DOK1 (Docking protein 1), Homo sapiens [Q99704]

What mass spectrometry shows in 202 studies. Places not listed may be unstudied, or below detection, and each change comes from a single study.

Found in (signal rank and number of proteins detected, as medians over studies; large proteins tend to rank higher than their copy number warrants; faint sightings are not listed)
  1321N1 cells: #1200 of 11000 (1 study)
  platelets: #710 of 3500 (5 studies, 390 to 1500)
  blood platelets: #1000 of 2600 (4 studies, 820 to 1300)
  vertebra bone marrow: #1700 of 5400 (1 study)
  MUTZ-3 cells: #1600 of 4200 (1 study)
  articular chondrocytes: #2300 of 7200 (1 study)
  monocytes: #1600 of 3400 (2 studies, 1300 to 2000)
  peripheral blood mononuclear cells: #2200 of 6300 (3 studies, 1900 to 3300)
  bone marrow mesenchymal stromal cells: #2200 of 5800 (1 study)
  microglia: #2500 of 7200 (1 study)
  cardiac fibroblasts: #2000 of 3900 (1 study)
  iPSC-derived microglia: #2600 of 6700 (2 studies, 2300 to 2800)
  blood neutrophils: #2200 of 4100 (5 studies, 1800 to 2600)
  monocyte-derived mature dendritic cells (Homo sapiens with Human alphaherpesvirus 1): #2100 of 3900 (1 study)
  KBM-7 cells: #3000 of 7500 (1 study)
  mesenchymal stem cells: #2900 of 6900 (2 studies, 1900 to 3800)
  OPM-2 cells: #3100 of 8100 (1 study)
  MRC-5 cells (Homo sapiens with Simian adenovirus Y25 with Severe acute respiratory syndrome coronavirus 2): #2700 of 5900 (1 study)
  MO3.13 cells: #2000 of 3200 (1 study)
  MRC-5 cells: #2800 of 5900 (1 study)
  monocyte-derived macrophages: #2700 of 5700 (5 studies, 2000 to 3100)
  U-937 cells: #2900 of 6100 (4 studies, 2100 to 3500)
  neutrophils: #2100 of 3200 (3 studies, 1800 to 2600)
  Kasumi-1 cells: #2500 of 4500 (3 studies, 1800 to 2900)
  1BR3-hTERT cells: #3200 of 7400 (1 study)
  synovial fibroblasts: #2900 of 6000 (1 study)
  AML blasts: #2800 of 5800 (2 studies, 2500 to 3200)
  KG-1 cells: #2900 of 6000 (1 study)
  OCI-AML5 cells: #2900 of 5900 (1 study)
  bone marrow mesenchymal progenitor cells: #2200 of 3500 (1 study)
  CD34+ hematopoietic stem/progenitor cells: #3200 of 7000 (1 study)
  SD-1 cells: #2900 of 5700 (1 study)
  bronchoalveolar lavage fluid: #2600 of 4600 (1 study)
  intermediate monocytes: #2500 of 4100 (1 study)
  U1 cells (Homo sapiens with Human immunodeficiency virus 1): #3200 of 6400 (1 study)
  DKFZ-BT40 cells: #3000 of 5600 (1 study)
  ME-1 cells: #3000 of 5800 (1 study)
  KG-1a cells: #3100 of 6000 (1 study)
  HT-1080 cells: #3700 of 8500 (2 studies, 3200 to 4200)
  mature monocyte-derived dendritic cells: #2500 of 3800 (1 study)
  macrophages: #2500 of 3900 (1 study)
  HEL92.1.7 cells: #3100 of 5800 (1 study)
  bone marrow mesenchymal stem cells: #3400 of 7100 (1 study)
  leukemic stem/progenitor cells: #3700 of 7800 (1 study)
  LPS141 cells: #3400 of 6600 (1 study)
  ML-2 cells: #3200 of 5800 (1 study)
  monocyte-derived mature dendritic cells: #2600 of 3800 (1 study)
  THP-1 macrophages (Homo sapiens with Vaccinia virus): #3600 of 7200 (1 study)
  NCI-H929 cells: #3900 of 8500 (1 study)
  peripheral blood leukocytes: #2700 of 4100 (1 study)
  monocyte-derived mature dendritic cells (Homo sapiens with Human alphaherpesvirus 2): #2700 of 3900 (1 study)
  dental pulp stem cells: #2900 of 4400 (1 study)
  iPSC-derived macrophages: #3700 of 7200 (2 studies, 3600 to 3800)
  A-498 cells: #3700 of 7400 (1 study)
  mobilized peripheral blood CD34+ cells: #4000 of 8300 (1 study)
  lung: #4400 of 9800 (2 studies, 3900 to 4900)
  PL-21 cells: #3400 of 5700 (1 study)
  T cells: #3300 of 5300 (2 studies, 3200 to 3300)
  LS180 cells: #4700 of 11000 (1 study)
  UT-7 cells: #3500 of 5900 (1 study)
  hTERT RPE-1 cells: #4000 of 7800 (2 studies, 3000 to 5000)
  NALM-6 cells: #4200 of 8100 (1 study)
  lymphoma cell lines: #4400 of 9100 (1 study)
  MEG-01 cells: #4000 of 7300 (2 studies, 3200 to 4800)
  soleus muscle: #3500 of 5800 (1 study)
  LP-1 cells: #4200 of 8100 (1 study)
  NB4 cells: #3600 of 6000 (1 study)
  ovarian tumor: #4400 of 8900 (1 study)
  giant cell tumor of bone cells: #3900 of 7000 (1 study)
  SET-2 cells: #3600 of 5900 (1 study)
  PLB-985 cells: #3600 of 5900 (1 study)
  GSC456 glioblastoma stem cells: #4000 of 7000 (1 study)
  fibroblasts (Homo sapiens with Murine respirovirus): #4100 of 7300 (1 study)
  pelvis bone marrow: #3500 of 5500 (1 study)
  lentoid bodies: #4400 of 8700 (1 study)
  MOLT-4 cells: #3700 of 6100 (1 study)
  MV4-11 cells: #4000 of 7000 (4 studies, 3500 to 5000)
  osteoblasts: #4000 of 7100 (1 study)
  OCI-AML2 cells: #3700 of 6100 (1 study)
  SW480 cells: #4500 of 8500 (3 studies, 3600 to 4700)
  U2OS cells: #4200 of 7400 (7 studies, 2700 to 6000)
  RC-K8 cells: #4300 of 7800 (1 study)
  THP-1 cells: #4000 of 6600 (2 studies, 3900 to 4100)
  OCI-AML3 cells: #3800 of 6000 (1 study)
  K562 cells: #4200 of 7200 (10 studies, middle half 3300 to 4900)
  THP-1 macrophages: #3700 of 5500 (3 studies, 3300 to 3800)
  SKM-1 cells: #3900 of 6000 (1 study)
  peripheral blood leukemia cells: #3800 of 5600 (2 studies, 3700 to 3800)
  MM.1S cells: #4200 of 6900 (4 studies, 2700 to 5500)
  cultured adipocytes: #3900 of 6000 (1 study)
  peripheral blood AML blasts: #3700 of 5500 (1 study)
  SaOS-2 cells: #4200 of 7000 (1 study)
  HL-60 cells: #3800 of 5700 (1 study)
  U-87 MG cells: #4500 of 7900 (2 studies, 4200 to 4800)
  GAMG cells: #4400 of 7400 (1 study)
  EGI-1 cells: #3900 of 5800 (1 study)
  SIG-M5 cells: #3900 of 5800 (1 study)
  colon cancer cells: #4000 of 6100 (1 study)
  HCT116 cells: #4700 of 8300 (4 studies, 4200 to 5300)
  HMC3 cells: #4700 of 8200 (1 study)
  Huh7 cells: #5200 of 9800 (3 studies, 3700 to 6800)
  valve interstitial cells: #4600 of 7600 (1 study)
  Jurkat cells: #4500 of 7100 (4 studies, 3700 to 5500)
  LX-2 cells: #4600 of 7300 (2 studies, 4300 to 4800)
  COR-L24 cells: #4900 of 8500 (1 study)
  fibroblasts: #4600 of 7500 (2 studies, 4100 to 5100)
  kidney tubular epithelial cells: #5100 of 9200 (1 study)
  MDA-MB-468 cells: #5600 of 11000 (1 study)
  HEK293 cells: #5000 of 8600 (4 studies, 2200 to 6200)
  liver metastasis: #4500 of 7000 (1 study)
  intestinal organoid monolayers (Homo sapiens with microbial community): #4300 of 6300 (1 study)
  JJN-3 cells: #5000 of 8400 (1 study)
  HFFF-TERT fibroblasts (Homo sapiens with human cytomegalovirus): #4700 of 7300 (1 study)
  MOLM-13 cells: #4800 of 7600 (2 studies, 4000 to 5600)
  cancer cell lines: #4700 of 7300 (1 study)
  iPSC-derived astrocytes (Homo sapiens with JC polyomavirus): #4800 of 7600 (1 study)
  Ramos cells: #4600 of 6800 (1 study)
  MCF7 cells: #4500 of 6400 (1 study)
  thoracic aorta: #4600 of 6800 (1 study)
  TEX cells: #4600 of 6800 (1 study)
  DAOY cells: #4700 of 7000 (1 study)
  ARPE-19 cells: #5100 of 8300 (1 study)
  RKO cells: #4800 of 7300 (2 studies, 4700 to 5000)
  synovial membrane: #4700 of 7000 (1 study)
  TIG-3 cells: #4600 of 6700 (1 study)
  DLD-1 cells: #5100 of 8100 (2 studies, 3700 to 6600)
  Merkel cell carcinoma xenograft tumor (Homo sapiens with Mus musculus): #5900 of 11000 (1 study)
  HFFF-TERT fibroblasts (Homo sapiens with Human betaherpesvirus 5): #5100 of 7800 (1 study)
  liver endothelial cells: #5400 of 8400 (1 study)
  CD4+ T cells: #5200 of 7700 (2 studies, 5000 to 5500)
  LS1034 cells: #5400 of 7900 (1 study)
  Mast97 cells: #5700 of 8700 (1 study)
  IMR-90 cells: #5900 of 8800 (1 study)
  SW1463 cells: #5800 of 8600 (1 study)
  endothelial colony forming cells: #5800 of 8300 (1 study)
  colorectal tumor: #6300 of 10000 (1 study)
  prostate cancer cells: #6200 of 9600 (1 study)
  MDA-MB-231 cells: #6200 of 9400 (3 studies, 3100 to 6300)
  SK-MEL-28 cells: #7300 of 11000 (1 study)

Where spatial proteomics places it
  cytosol: HEK293 cells, SGBS preadipocytes

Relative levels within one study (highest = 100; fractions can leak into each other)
  soft tissue cancer cell lines 100, haematopoietic and lymphoid cancer cell lines 95, large intestine cancer cell lines 75, central nervous system cancer cell lines 64, down to esophagus cancer cell lines 20
  LCC2 cells 100, MCF7 cells 43, HCC1937 cells 36, HCC1954 cells 26, down to BT-549 cells 15
  HCC1143 cells 100, MDA-MB-157 cells 94, CAL-51 cells 77, SUM149PT cells 32, down to HCC1419 cells 12
  MDA-MB-231 cells 100, HCC1599 cells 31, HCC1937 cells 24, HCC2157 cells 24, down to BT-549 cells 12
  Kasumi-1 cells 100, OCI-AML5 cells 77, KG-1 cells 75, SD-1 cells 75, down to THP-1 cells 14
  CCRF-SB cells 100, COG-LL-356h cells 87, TALL-104 cells 83, Kasumi-10 cells 72, down to MN-60 cells 26

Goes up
  osteogenic induction for 14 days vs growth medium (day 0), mock control cells — human ASC/TERT1 adipose-derived mesenchymal stem cells carrying an empty vector — 1.9× (n=3)
  NCGC-6782 (1 µM, 24 h) vs DMSO — human HT-1080 cells — 1.6× (n=4)
  replicative senescent vs proliferative — NP-40-soluble fraction of human IMR90 lung fibroblasts — 1.8× (n=4)
  replicative senescent vs proliferative, both ATP-supplemented — NP-40-soluble fraction of human IMR90 lung fibroblasts — 1.8× (n=4)
  replicative senescent vs proliferative — total lysate of human IMR90 lung fibroblasts — 1.8× (n=4)
  replicative senescence vs proliferative cells — human IMR90 lung fibroblasts — 1.6× (n=4)
  replicative senescence vs proliferative — human IMR90 lung fibroblasts — 1.6× (n=4)
  replicative senescence vs proliferative, both treated with 8 uM Bortezomib for 4 h — human IMR90 lung fibroblasts — 1.6× (n=4)
  day 8 vs day 0 of neuronal differentiation — H9 human embryonic stem cells differentiating into induced neurons by NGN2 induction — 1.3× (n=2)
  day 10 vs day 0 of neuronal differentiation — H9 human embryonic stem cells differentiating into induced neurons by NGN2 induction — 1.4× (n=2)
  day 12 vs day 0 of neuronal differentiation — H9 human embryonic stem cells differentiating into induced neurons by NGN2 induction — 1.4× (n=2)
  day 21 of neuronal differentiation vs undifferentiated iPSCs — human KOLF2.1J iPSCs differentiated into neurons in culture — 3.4× (n=5)
  day 28 of neuronal differentiation vs undifferentiated iPSCs — human KOLF2.1J iPSCs differentiated into neurons in culture — 2.9× (n=5)
  MYLIP knockdown vs non-targeting control — lysosomes isolated by Lyso-IP from human K562 CRISPRi cells (total lysosomal extract) — 1.4× (n=3)

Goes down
  embryoid body differentiation vs undifferentiated stem cells — embryoid bodies differentiated from human HS980 embryonic stem cells vs human HS980 embryonic stem cells — 1.4× (n=3)
  MG132 vs DMSO in cysteine-free medium — human HEK293T cells — 1.6× (n=4)
  day 14 of neuronal induction vs undifferentiated iPSCs — human iPSC-derived cells carrying doxycycline-inducible NGN2, cultured feeder-free — quantified only in iPSC (n=3)
  iPSC 201B7 vs parental dermal fibroblasts — human induced pluripotent stem cells 201B7 vs human dermal fibroblasts HDF1388 in culture — 3.9× (n=3)
  apical-out suspension culture vs Matrigel culture, both in differentiation medium for 6 days — human jejunal enteroids derived from adult stem cells — 6.1× (n=4)
  imatinib-resistant ImR vs parental K562, both drug-free — human K562 chronic myeloid leukemia cells and their imatinib-resistant derivative ImR — 1.7× (n=4)
  differentiation day 4 (96 h) vs proliferating myoblasts (day -1) — immortalized human KM155C25 skeletal muscle satellite cells — 1.3× (n=3)
  large cell neuroendocrine carcinoma vs adenocarcinoma — early-stage non-small cell lung cancer tumours — 1.3× (n=10)
  PMA (96 h) vs untreated — human MO3.13 oligodendroglial cell line — 1.5× (n=3)
  5 uM brequinar (24 h) vs DMSO — human PaTu-8988T pancreatic cancer cells — 1.5× (n=3)
  day 18 vs day 0 of neuronal induction, 2D culture — human ReNcell neural stem cells differentiated into neurons — 1.5× (n=2)
  10 µM TBBPS vs DMSO (4 days) — in vitro differentiated human SGBS adipocytes — 1.7× (n=4)
  10 µM TCBPS vs DMSO (4 days) — in vitro differentiated human SGBS adipocytes — 1.5× (n=4)
  rosiglitazone vs DMSO (8 days) — in vitro differentiated human SGBS adipocytes — 1.8× (n=3)
  10 µM TBBPS vs DMSO (8 days) — in vitro differentiated human SGBS adipocytes — 1.7× (n=4)
  hypoxia vs normoxia, both at pH 7.4 — human SW1222 colorectal cancer cells — 1.8× (n=3)
  TBXT-inhibiting DARPin D4 vs control DARPin E3_5, both with non-targeting sgRNA — human UM-Chor1 chordoma cells expressing Cas9 — 1.6× (n=3)

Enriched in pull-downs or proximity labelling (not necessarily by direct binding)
  LYN-miniTurbo pull-down vs GFP-miniTurbo, both DMSO — streptavidin pull-downs of miniTurbo proximity labelling in human Flp-In T-REx 293 cells — 3.9× (n=3)
  ITGB1-V1/Dok1-V2 BiCAP complex pull-down vs mVenus alone — GFP-trap pull-downs from human HEK293T cells — quantified only in ITGB1-Dok1 complex (n=3)
  Kv1.3-TurboID fusion pull-down vs non-TurboID control pull-down — streptavidin pull-downs of biotinylated proteins from human Jurkat T cells — quantified only in Kv1.3-TurboID (n=3)
  BirA-KINDLIN3 vs wild type, both with biotin — streptavidin pull-downs from human NB4 promyelocytic leukemia cells differentiated with ATRA for 7 days — 4× (n=3)
  MX2-TurboID fusion vs TurboID released from MX2 (T2A control), no interferon — streptavidin pull-downs of biotinylated proteins from human U87-MG cells expressing doxycycline-induced MX2 constructs with TurboID — 3.2× (n=4)
  MX2-TurboID fusion vs TurboID released from MX2 (T2A control), both infected with HSV-1 — streptavidin pull-downs of biotinylated proteins from human U87-MG cells expressing doxycycline-induced MX2 constructs with TurboID — 4.2× (n=4)

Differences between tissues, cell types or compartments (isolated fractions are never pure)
  nucleus vs cytosol, resting cells — Homo sapiens CD4+ T cells — 3.3× lower (n=3)
  membrane/organelle fraction vs cytosol, resting cells — Homo sapiens CD4+ T cells — 2.6× lower (n=3)
  immortalized HCMEC/D3 cells vs primary HBMVEC — Homo sapiens — 5.4× higher (n=3)
  fibroblast-like synoviocytes vs mesenchymal stromal cells — Homo sapiens — 1.6× lower (n=5)

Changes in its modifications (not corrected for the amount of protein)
  S269 phosphorylation (Q99704): CRP-XL (10 µg/ml, 5 min) vs resting — washed blood platelets from healthy adult volunteers — 1.7× higher (n=5)
  S269 phosphorylation (Q99704): SCF (8 min) vs untreated — human skin-derived mast cells cultured from skin — 4.7× higher (n=3)
  S269 phosphorylation (Q99704): SCF (30 min) vs untreated — human skin-derived mast cells cultured from skin — 4.4× higher (n=3)
  S269 phosphorylation (Q99704): SCF (8 min) vs untreated — human skin-derived mast cells cultured from foreskin tissue — 4.7× higher (n=3)
  S269 phosphorylation (Q99704): SCF (30 min) vs untreated — human skin-derived mast cells cultured from foreskin tissue — 4.4× higher (n=3)
  S269 phosphorylation (Q99704): LB-100 (4 µM, 12 h) vs untreated — human SW-480 colorectal adenocarcinoma cells — 3.1× higher (n=4)
  S269 phosphorylation (Q99704): lipid-tethered Siglec-9 glycopolypeptide vs vehicle, both with LPS for 5 min — CMAS knockout THP-1 macrophages stimulated with LPS — 1.6× higher (n=3)
  S281 phosphorylation (Q99704): cisplatin for 24 h vs untreated, V5-CT45 cells — human OVCAR5 ovarian cancer cells — 1.6× lower (n=4)
  S291 phosphorylation (Q99704): CRP-XL (10 µg/ml, 5 min) vs resting — washed blood platelets from healthy adult volunteers — 1.6× lower (n=5)
  S291 phosphorylation (Q99704): 10% serum (10 min) vs untreated — human cardiac myocytes (HCM) in culture — 2× higher (n=4)
  S291 phosphorylation (Q99704): 10% serum (10 min) vs untreated — human DLD-1 cells — 1.9× higher (n=4)
  S291 phosphorylation (Q99704): USP7 inhibitor (2 h) vs untreated — human retinal pigment epithelial cells — 1.5× higher (n=3)
  S291 phosphorylation (Q99704): USP7 inhibitor (4 h) vs untreated — human retinal pigment epithelial cells — 1.7× higher (n=2)
  S443 phosphorylation (Q99704): CRP-XL (10 µg/ml, 5 min) vs resting — washed blood platelets from healthy adult volunteers — 2.8× higher (n=5)
  S460 phosphorylation (Q99704): 10% serum (10 min) vs untreated — human cardiac myocytes (HCM) in culture — 4.1× lower (n=4)
  S460 phosphorylation (Q99704): 10% serum (10 min) vs untreated — human DLD-1 cells — 2.2× lower (n=4)
  S460 phosphorylation (Q99704): MRTX1257 (24 h) vs DMSO — human NCI-H358 lung cancer cells — 1.6× higher (n=4)
  S460 phosphorylation (Q99704): MRTX1257 (72 h) vs DMSO — human NCI-H358 lung cancer cells — 1.3× higher (n=4)
  S460 phosphorylation (Q99704): 10% serum (10 min) vs untreated — human ML-1 cells — 1.8× lower (n=4)
  S460 phosphorylation (Q99704): 2 µM rosiglitazone vs solvent control — differentiated human SGBS adipocytes at day 12 — 1.8× lower (n=4)
  S460 phosphorylation (Q99704): differentiated adipocytes (solvent) vs preadipocytes — differentiated human SGBS adipocytes at day 12 vs human SGBS preadipocytes — 2.6× lower (n=4)
  S460 phosphorylation (Q99704): SCF (8 min) vs untreated — human skin-derived mast cells cultured from skin — 3.1× lower (n=3)
  S460 phosphorylation (Q99704): SCF (30 min) vs untreated — human skin-derived mast cells cultured from skin — 1.9× lower (n=3)
  S460 phosphorylation (Q99704): SCF (8 min) vs untreated — human skin-derived mast cells cultured from foreskin tissue — 3.1× lower (n=3)
  S460 phosphorylation (Q99704): SCF (30 min) vs untreated — human skin-derived mast cells cultured from foreskin tissue — 1.9× lower (n=3)
  Y296 tyrosine phosphorylation (Q99704): CSK inhibitor (15 min) vs DMSO — human HBL1 B-cell lymphoma cells — 4× higher (n=3)
  Y296 tyrosine phosphorylation (Q99704): CSK inhibitor (120 min) vs DMSO — human HBL1 B-cell lymphoma cells — 2.4× higher (n=3)
  Y296 tyrosine phosphorylation (Q99704): 3-IB-PP1 (15 min) vs DMSO — human TMD8 B-cell lymphoma cells expressing analog-sensitive CSK-T266G — 5.3× higher (n=2)
  Y296 tyrosine phosphorylation (Q99704): 3-IB-PP1 (120 min) vs DMSO — human TMD8 B-cell lymphoma cells expressing analog-sensitive CSK-T266G — 4.8× higher (n=2)
  Y296 tyrosine phosphorylation (Q99704): CSK inhibitor (15 min) vs DMSO — human TMD8 B-cell lymphoma cells — 6.6× higher (n=3)
  Y296 tyrosine phosphorylation (Q99704): CSK inhibitor (120 min) vs DMSO — human TMD8 B-cell lymphoma cells — 2.5× higher (n=3)
  Y296 phosphotyrosine (Q99704): ETC-159 (56 h) vs vehicle — orthotopic xenograft tumours of human HPAF-II pancreatic cancer cells in NSG mice — 3.4× higher (n=5)
  Y315 tyrosine phosphorylation (Q99704): CSK inhibitor (15 min) vs DMSO — human HBL1 B-cell lymphoma cells — 4.1× higher (n=3)
  Y315 tyrosine phosphorylation (Q99704): CSK inhibitor (120 min) vs DMSO — human HBL1 B-cell lymphoma cells — 2.2× higher (n=3)
  Y315 tyrosine phosphorylation (Q99704): 3-IB-PP1 (15 min) vs DMSO — human TMD8 B-cell lymphoma cells expressing analog-sensitive CSK-T266G — 7.3× higher (n=2)
  Y315 tyrosine phosphorylation (Q99704): 3-IB-PP1 (120 min) vs DMSO — human TMD8 B-cell lymphoma cells expressing analog-sensitive CSK-T266G — 4.6× higher (n=2)
  Y315 tyrosine phosphorylation (Q99704): CSK inhibitor (15 min) vs DMSO — human TMD8 B-cell lymphoma cells — 4.6× higher (n=3)
  Y337 phosphotyrosine (Q99704): CRP-XL (10 µg/ml, 5 min) vs resting — washed blood platelets from healthy adult volunteers — 1.7× higher (n=5)
  Y337 tyrosine phosphorylation (Q99704): CSK inhibitor (15 min) vs DMSO — human HBL1 B-cell lymphoma cells — 5.7× higher (n=3)
  Y337 tyrosine phosphorylation (Q99704): CSK inhibitor (120 min) vs DMSO — human HBL1 B-cell lymphoma cells — 2.7× higher (n=3)
  Y337 tyrosine phosphorylation (Q99704): 3-IB-PP1 (15 min) vs DMSO — human TMD8 B-cell lymphoma cells expressing analog-sensitive CSK-T266G — 6.5× higher (n=2)
  Y337 tyrosine phosphorylation (Q99704): 3-IB-PP1 (120 min) vs DMSO — human TMD8 B-cell lymphoma cells expressing analog-sensitive CSK-T266G — 5.7× higher (n=2)
  Y337 tyrosine phosphorylation (Q99704): CSK inhibitor (15 min) vs DMSO — human TMD8 B-cell lymphoma cells — 8.1× higher (n=3)
  Y337 tyrosine phosphorylation (Q99704): CSK inhibitor (120 min) vs DMSO — human TMD8 B-cell lymphoma cells — 1.6× higher (n=3)
  Y341 phosphotyrosine (Q99704): CRP-XL (10 µg/ml, 5 min) vs resting — washed blood platelets from healthy adult volunteers — 1.7× higher (n=5)
  Y341 tyrosine phosphorylation (Q99704): CSK inhibitor (15 min) vs DMSO — human HBL1 B-cell lymphoma cells — 5.6× higher (n=3)
  Y341 tyrosine phosphorylation (Q99704): CSK inhibitor (120 min) vs DMSO — human HBL1 B-cell lymphoma cells — 2× higher (n=3)
  Y341 tyrosine phosphorylation (Q99704): 3-IB-PP1 (15 min) vs DMSO — human TMD8 B-cell lymphoma cells expressing analog-sensitive CSK-T266G — 4.2× higher (n=2)
  Y341 tyrosine phosphorylation (Q99704): 3-IB-PP1 (120 min) vs DMSO — human TMD8 B-cell lymphoma cells expressing analog-sensitive CSK-T266G — 2.6× higher (n=2)
  Y362 tyrosine phosphorylation (Q99704): CSK inhibitor (15 min) vs DMSO — human HBL1 B-cell lymphoma cells — 1.7× higher (n=3)
  Y362 tyrosine phosphorylation (Q99704): 3-IB-PP1 (15 min) vs DMSO — human TMD8 B-cell lymphoma cells expressing analog-sensitive CSK-T266G — 2.4× higher (n=2)
  Y362 tyrosine phosphorylation (Q99704): 3-IB-PP1 (120 min) vs DMSO — human TMD8 B-cell lymphoma cells expressing analog-sensitive CSK-T266G — 3× higher (n=2)
  Y362 tyrosine phosphorylation (Q99704): CSK inhibitor (15 min) vs DMSO — human TMD8 B-cell lymphoma cells — 2.1× higher (n=3)
  Y377 tyrosine phosphorylation (Q99704): CSK inhibitor (15 min) vs DMSO — human HBL1 B-cell lymphoma cells — 4× higher (n=3)
  Y377 tyrosine phosphorylation (Q99704): CSK inhibitor (120 min) vs DMSO — human HBL1 B-cell lymphoma cells — 1.6× higher (n=3)
  Y377 phosphorylation (Q99704): imatinib vs untreated in K562 — human K562 chronic myeloid leukemia cells and their imatinib-resistant derivative ImR — 2.7× higher (n=4)
  Y377 tyrosine phosphorylation (Q99704): 3-IB-PP1 (15 min) vs DMSO — human TMD8 B-cell lymphoma cells expressing analog-sensitive CSK-T266G — 3.6× higher (n=2)
  Y377 tyrosine phosphorylation (Q99704): 3-IB-PP1 (120 min) vs DMSO — human TMD8 B-cell lymphoma cells expressing analog-sensitive CSK-T266G — 3.1× higher (n=2)
  Y377 tyrosine phosphorylation (Q99704): CSK inhibitor (15 min) vs DMSO — human TMD8 B-cell lymphoma cells — 4.2× higher (n=3)
  Y398 phosphotyrosine (Q99704): CRP-XL (10 µg/ml, 5 min) vs resting — washed blood platelets from healthy adult volunteers — 1.7× higher (n=5)
  Y398 tyrosine phosphorylation (Q99704): CSK inhibitor (15 min) vs DMSO — human HBL1 B-cell lymphoma cells — 2.8× higher (n=3)
  Y398 tyrosine phosphorylation (Q99704): CSK inhibitor (120 min) vs DMSO — human HBL1 B-cell lymphoma cells — 1.7× higher (n=3)
  Y398 phosphorylation (Q99704): imatinib-resistant ImR vs parental K562, both drug-free — human K562 chronic myeloid leukemia cells and their imatinib-resistant derivative ImR — 1.8× lower (n=4)
  Y398 tyrosine phosphorylation (Q99704): 3-IB-PP1 (15 min) vs DMSO — human TMD8 B-cell lymphoma cells expressing analog-sensitive CSK-T266G — 3× higher (n=2)
  Y398 tyrosine phosphorylation (Q99704): 3-IB-PP1 (120 min) vs DMSO — human TMD8 B-cell lymphoma cells expressing analog-sensitive CSK-T266G — 3.1× higher (n=2)
  Y398 tyrosine phosphorylation (Q99704): CSK inhibitor (15 min) vs DMSO — human TMD8 B-cell lymphoma cells — 5.9× higher (n=3)
  Y398 tyrosine phosphorylation (Q99704): CSK inhibitor (120 min) vs DMSO — human TMD8 B-cell lymphoma cells — 1.9× higher (n=3)
  Y398 phosphotyrosine (Q99704): ETC-159 (56 h) vs vehicle — orthotopic xenograft tumours of human HPAF-II pancreatic cancer cells in NSG mice — 4.2× higher (n=5)
  Y409 tyrosine phosphorylation (Q99704): CSK inhibitor (15 min) vs DMSO — human DOHH2 B-cell lymphoma cells — 3.7× higher (n=3)
  Y409 tyrosine phosphorylation (Q99704): CSK inhibitor (120 min) vs DMSO — human DOHH2 B-cell lymphoma cells — 3.2× lower (n=3)
  Y409 tyrosine phosphorylation (Q99704): CSK inhibitor (15 min) vs DMSO — human HBL1 B-cell lymphoma cells — 4.3× higher (n=3)
  Y409 phosphorylation (Q99704): imatinib-resistant ImR vs parental K562, both drug-free — human K562 chronic myeloid leukemia cells and their imatinib-resistant derivative ImR — 2.3× lower (n=4)
  Y409 tyrosine phosphorylation (Q99704): 3-IB-PP1 (15 min) vs DMSO — human TMD8 B-cell lymphoma cells expressing analog-sensitive CSK-T266G — 5.7× higher (n=2)
  Y409 tyrosine phosphorylation (Q99704): 3-IB-PP1 (120 min) vs DMSO — human TMD8 B-cell lymphoma cells expressing analog-sensitive CSK-T266G — 3.9× higher (n=2)
  Y409 tyrosine phosphorylation (Q99704): CSK inhibitor (15 min) vs DMSO — human TMD8 B-cell lymphoma cells — 4.2× higher (n=3)
  Y449 phosphotyrosine (Q99704): CRP-XL (10 µg/ml, 5 min) vs resting — washed blood platelets from healthy adult volunteers — 1.7× higher (n=5)
  Y449 tyrosine phosphorylation (Q99704): CSK inhibitor (15 min) vs DMSO — human DOHH2 B-cell lymphoma cells — 5× higher (n=3)
  Y449 phosphorylation (Q99704): regorafenib, selumetinib, vemurafenib and GDC-0994 combination vs vehicle — human SW620 colorectal carcinoma cells — 1.7× lower (n=2)
  Y449 phosphotyrosine (Q99704): BTK L528W vs wild-type BTK, both DMSO-treated — human TMD8 lymphoma cells expressing BTK — 1.8× higher (n=2)
  Y449 phosphotyrosine (Q99704): pirtobrutinib vs DMSO in wild-type BTK cells — human TMD8 lymphoma cells expressing BTK — 1.5× higher (n=2)
  Y449 tyrosine phosphorylation (Q99704): 3-IB-PP1 (15 min) vs DMSO — human TMD8 B-cell lymphoma cells expressing analog-sensitive CSK-T266G — 7.2× higher (n=2)
  Y449 tyrosine phosphorylation (Q99704): 3-IB-PP1 (120 min) vs DMSO — human TMD8 B-cell lymphoma cells expressing analog-sensitive CSK-T266G — 6.4× higher (n=2)
  Y449 tyrosine phosphorylation (Q99704): CSK inhibitor (15 min) vs DMSO — human TMD8 B-cell lymphoma cells — 14× higher (n=3)
  Y449 tyrosine phosphorylation (Q99704): CSK inhibitor (120 min) vs DMSO — human TMD8 B-cell lymphoma cells — 5.1× higher (n=3)